## NP_001020387.1 histone H1.2-like protein, Sus scrofa

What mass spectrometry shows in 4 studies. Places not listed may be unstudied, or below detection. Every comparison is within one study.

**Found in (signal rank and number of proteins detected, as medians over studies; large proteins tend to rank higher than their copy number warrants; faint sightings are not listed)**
  muscle satellite cells | no. 20 of 2700 (1 study)
  mandibular alveolar bone | no. 68 of 400 (1 study)
  skeletal muscle (thigh) | no. 190 of 1700 (1 study)
  skeletal muscle (upper arm) | no. 200 of 1600 (1 study)
  heart | no. 220 of 1300 (2 studies, 170 to 280)
  skeletal muscle | no. 400 of 1800 (2 studies, 260 to 550)
  biceps femoris muscle | no. 300 of 910 (1 study)
  triceps brachii muscle | no. 340 of 950 (1 study)
  maxillary alveolar bone | no. 230 of 430 (1 study)

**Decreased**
  differentiated vs proliferating, DMD — satellite cells isolated from skeletal muscle of 3-day-old pigs and expanded in culture — 1.9x (n=4)